MQJ2.6 (Cinnamoyl-CoA reductase-like protein) in Arabidopsis thaliana [Q9FGH3]

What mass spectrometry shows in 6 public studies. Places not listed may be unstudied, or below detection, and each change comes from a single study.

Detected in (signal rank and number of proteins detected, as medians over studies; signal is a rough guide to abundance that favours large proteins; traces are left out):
seed — #740 of 4600 (2 studies, 680 to 810)
whole plant — #4400 of 10000 (1 study)

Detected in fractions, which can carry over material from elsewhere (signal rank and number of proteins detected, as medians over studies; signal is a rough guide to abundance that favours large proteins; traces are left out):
cell suspension culture, soluble fraction — #1300 of 6000 (1 study)
seed, polysomes — #1400 of 6400 (1 study)
seed, monosomes — #1500 of 6300 (1 study)

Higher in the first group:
Cvi-0 vs Col-0, imbibed seeds, monosomal fraction — seeds of Arabidopsis thaliana accession Cvi-0 vs seeds of Arabidopsis thaliana accession Col-0 — 2.8× (n=3)
var1-1 mutant vs wild type, under cold stress at 12 °C — whole Arabidopsis thaliana plants — 1.9× (n=3)

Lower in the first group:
48 h vs 26 h after imbibition — seeds of Arabidopsis thaliana Col-0 — 2.9× (n=3)